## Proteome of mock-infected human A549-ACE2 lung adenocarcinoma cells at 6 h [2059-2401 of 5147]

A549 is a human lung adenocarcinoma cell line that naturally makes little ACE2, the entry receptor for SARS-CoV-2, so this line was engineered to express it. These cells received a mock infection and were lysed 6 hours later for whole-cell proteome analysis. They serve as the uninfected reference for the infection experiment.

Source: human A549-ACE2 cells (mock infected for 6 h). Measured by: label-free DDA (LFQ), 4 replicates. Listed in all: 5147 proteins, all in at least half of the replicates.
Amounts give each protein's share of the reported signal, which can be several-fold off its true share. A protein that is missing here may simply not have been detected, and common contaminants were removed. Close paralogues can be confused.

VPS4B: 40 ppm; SEC11A: 40 ppm; ACOT13: 40 ppm; CSRP2: 40 ppm; CKS1B: 40 ppm; USP19: 40 ppm; PEA15: 40 ppm; PEX19: 40 ppm; ARPC5L: 40 ppm; POLR2L: 40 ppm.
DUSP3: 40 ppm; TK1: 40 ppm; PUS1: 40 ppm; DPH5: 40 ppm; TBL2: 40 ppm; ERGIC1: 40 ppm; RHEB: 40 ppm; TPM2: 39 ppm; PLPBP: 39 ppm; SEC61B: 39 ppm.
SCARB2: 39 ppm; SDF4: 39 ppm; STX12: 39 ppm; FAM98B: 39 ppm; SNAP23: 39 ppm; RELA: 39 ppm; KYAT3: 39 ppm; MRPL4: 39 ppm; TRUB1: 39 ppm; MOB1A/MOB1B: 39 ppm.
PTMS: 39 ppm; BPNT2: 39 ppm; ARL1: 39 ppm; EIF4A2: 39 ppm; ACAA2: 39 ppm; NIP7: 39 ppm; REXO2: 39 ppm; DDX41: 39 ppm; KIF23: 39 ppm; PSMG1: 39 ppm.
SKIC3: 39 ppm; ARHGEF1: 39 ppm; KDM1A: 39 ppm; RAB18: 39 ppm; CNOT9: 39 ppm; BICD2: 38 ppm; GNG5: 38 ppm; CLASP1: 38 ppm; DDI2: 38 ppm; CCDC86: 38 ppm.
RRP15: 38 ppm; DRG2: 38 ppm; USP22: 38 ppm; DDX50: 38 ppm; GNE: 38 ppm; NCSTN: 38 ppm; GINS2: 38 ppm; PRKACA: 38 ppm; PAIP1: 38 ppm; AAGAB: 38 ppm.
SMARCB1: 38 ppm; SMARCE1: 38 ppm; SEH1L: 38 ppm; CHD1: 38 ppm; POFUT1: 38 ppm; RPS27L: 38 ppm; UPF3B: 37 ppm; LGMN: 37 ppm; DHX29: 37 ppm; NOP53: 37 ppm.
PNO1: 37 ppm; WAPL: 37 ppm; CCDC12: 37 ppm; TMEM214: 37 ppm; LSM1: 37 ppm; GOLIM4: 37 ppm; JMJD6: 37 ppm; LAMTOR1: 37 ppm; CSRP1: 37 ppm; STT3B: 37 ppm.
MPRIP: 37 ppm; NUDT11/NUDT10: 37 ppm; HGH1: 36 ppm; LSM5: 36 ppm; LARP7: 36 ppm; CTCF: 36 ppm; ESYT2: 36 ppm; SMARCC2: 36 ppm; POLR3A: 36 ppm; FNTA: 36 ppm.
STRN: 36 ppm; ATP6V1D: 36 ppm; MSI2: 36 ppm; ARPP19: 36 ppm; TUBB4A: 36 ppm; TMA16: 36 ppm; IMPA1: 36 ppm; CASP8: 36 ppm; COA3: 36 ppm; EXOSC7: 36 ppm.
MRPL14: 36 ppm; ARID2: 36 ppm; EXOSC5: 36 ppm; DLGAP5: 36 ppm; PPFIA1: 35 ppm; GOLGA3: 35 ppm; RNASEH2A: 35 ppm; GNS: 35 ppm; RABGGTB: 35 ppm; PITPNA: 35 ppm.
PM20D2: 35 ppm; NDUFA6: 35 ppm; ZNF512: 35 ppm; ATP5MF: 35 ppm; NUDT1: 35 ppm; TRAPPC3: 35 ppm; TRMT5: 35 ppm; ZCCHC8: 35 ppm; PIH1D1: 35 ppm; MRPL38: 35 ppm.
SACM1L: 35 ppm; ARHGAP17: 35 ppm; TIGAR: 35 ppm; KDM3B: 35 ppm; MRPL43: 35 ppm; MRPL1: 35 ppm; GOLGA2: 35 ppm; MRPS18B: 35 ppm; TACC3: 35 ppm; HIGD1A: 35 ppm.
PCK2: 35 ppm; NUP58: 35 ppm; RPP30: 35 ppm; MRPL28: 35 ppm; MRFAP1: 35 ppm; AP3M1: 35 ppm; PDXDC1: 35 ppm; TRMT6: 35 ppm; TUBB8/TUBB8B: 35 ppm, detected in 3 of 4; WRNIP1: 35 ppm.
PRRC1: 35 ppm; AURKB: 35 ppm; DDX10: 35 ppm; DSC2: 35 ppm; PPM1F: 34 ppm; DR1: 34 ppm; CPLX2: 34 ppm; NUDCD2: 34 ppm; GCLC: 34 ppm; CLEC16A: 34 ppm.
SREK1: 34 ppm; CD59: 34 ppm; RAB5B: 34 ppm; RAB4A: 34 ppm; DAG1: 34 ppm; WDR46: 34 ppm; FAR1: 34 ppm; POGZ: 34 ppm; FTH1: 34 ppm; NDUFA10: 34 ppm.
CFDP1: 34 ppm; PTGES2: 34 ppm; DHCR24: 34 ppm; CCDC43: 34 ppm; GGH: 34 ppm; PDLIM7: 34 ppm; LIG3: 34 ppm; ORC2: 33 ppm; CCNB1: 33 ppm; NOP9: 33 ppm.
GABPA: 33 ppm; MAVS: 33 ppm; PALLD: 33 ppm; MYDGF: 33 ppm; COA7: 33 ppm; GYG1: 33 ppm; GMPPA: 33 ppm; PBRM1: 33 ppm; UTP4: 33 ppm; CDH2: 33 ppm.
SCO2: 33 ppm; POLR1D: 33 ppm; SRP19: 33 ppm; ACTR10: 33 ppm; DCP1A: 33 ppm; ANKLE2: 33 ppm; AGFG1: 33 ppm; ENO2: 33 ppm; VASP: 33 ppm; ZNF598: 33 ppm.
SERF2: 33 ppm; EMC2: 33 ppm; CKAP2: 33 ppm; CLGN: 33 ppm; PRCC: 33 ppm; SRC: 33 ppm; NCOA5: 33 ppm; DNAJB6: 33 ppm; ARFGAP1: 33 ppm; BUD31: 33 ppm.
URB2: 33 ppm; NELFA: 33 ppm; NRAS: 33 ppm; QRICH1: 33 ppm; NUDCD1: 33 ppm; DHX37: 33 ppm; PAF1: 32 ppm; POLA2: 32 ppm; OCIAD1: 32 ppm; CAPN1: 32 ppm.
FADD: 32 ppm; UTRN: 32 ppm; MEPCE: 32 ppm; RIC8A: 32 ppm; AP3S1: 32 ppm; SNX12: 32 ppm; MXRA7: 32 ppm; SPC24: 32 ppm; CHMP1A: 32 ppm; COIL: 32 ppm.
TOMM6: 32 ppm; UBXN7: 32 ppm; THOC1: 32 ppm; CETN2: 32 ppm; FECH: 32 ppm; FDXR: 32 ppm; PCM1: 32 ppm; CFAP20: 32 ppm; CADM1: 32 ppm; TOR1AIP2: 32 ppm, detected in 3 of 4.
RFC1: 32 ppm; MRPL45: 32 ppm; TXNDC9: 31 ppm; GBE1: 31 ppm; WDR26: 31 ppm; HSBP1: 31 ppm; MRPL10: 31 ppm; ECHDC1: 31 ppm; IGBP1: 31 ppm; LCLAT1: 31 ppm.
HEBP1: 31 ppm; ATP6V0D1: 31 ppm; PRP4K: 31 ppm; FIP1L1: 31 ppm; NXN: 31 ppm; TSG101: 31 ppm; MRPS35: 31 ppm; COMMD4: 31 ppm; KNOP1: 31 ppm; POLR1E: 31 ppm.
GTF2H2/GTF2H2C: 31 ppm; MRPL3: 31 ppm; NDUFB11: 31 ppm; CHMP2B: 31 ppm; LZTFL1: 31 ppm; BTAF1: 31 ppm; RBM27: 31 ppm; CPT2: 31 ppm; GTF3C5: 31 ppm; IFT25: 31 ppm.
EDRF1: 31 ppm; XRCC1: 31 ppm; POLE: 31 ppm; ARIH1: 31 ppm; MRPS16: 31 ppm; FBXO22: 31 ppm; TMA7: 31 ppm, detected in 2 of 4; GATAD2B: 31 ppm; NEMF: 31 ppm; ARID1A: 31 ppm.
CKS2: 31 ppm; RBM42: 31 ppm; CHP1: 30 ppm; BRCC3: 30 ppm; MRM3: 30 ppm; PPT1: 30 ppm; NDUFAF4: 30 ppm, detected in 3 of 4; CDK6: 30 ppm; HAX1: 30 ppm; MRPS26: 30 ppm.
TIMM10: 30 ppm; NUP188: 30 ppm; CBR3: 30 ppm; UTP3: 30 ppm; MORF4L2: 30 ppm; ARFIP1: 30 ppm; EXOSC2: 30 ppm; NELFCD: 30 ppm; CFAP298: 30 ppm; HS2ST1: 30 ppm.
IGF2BP2: 30 ppm; PDHX: 30 ppm; UTP6: 30 ppm; STXBP3: 30 ppm; TIMM8A: 30 ppm; ARF6: 30 ppm; POLR2G: 30 ppm; MRPS11: 30 ppm; TRIP6: 30 ppm; RACGAP1: 30 ppm.
ARL6IP5: 30 ppm; SAFB2: 30 ppm; AUP1: 30 ppm; FAM114A2: 30 ppm; PARN: 30 ppm; CDK5RAP3: 30 ppm; CNOT3: 30 ppm; GTF2B: 30 ppm; TRIM33: 30 ppm; SMARCD1: 29 ppm.
CHD1L: 29 ppm; RBM22: 29 ppm; IVD: 29 ppm; SURF6: 29 ppm; EGLN1: 29 ppm; CTH: 29 ppm; SYNJ2BP: 29 ppm; TIMM21: 29 ppm; SNX9: 29 ppm; PQBP1: 29 ppm.
PREB: 29 ppm; RIDA: 29 ppm; IMUP: 29 ppm; SUGP2: 29 ppm; MRPL40: 29 ppm; STX7: 29 ppm; DOHH: 29 ppm; STRN3: 29 ppm; PPWD1: 29 ppm; POLR1B: 29 ppm.
ALDH6A1: 29 ppm; DHX8: 29 ppm; CDC34: 29 ppm; RAB13: 29 ppm; NEFM: 29 ppm; ASF1B: 29 ppm, detected in 3 of 4; BIRC6: 29 ppm; CLASP2: 29 ppm; SPC25: 29 ppm; NQO2: 29 ppm.
ZC3H18: 29 ppm; CEP43: 28 ppm; LANCL1: 28 ppm.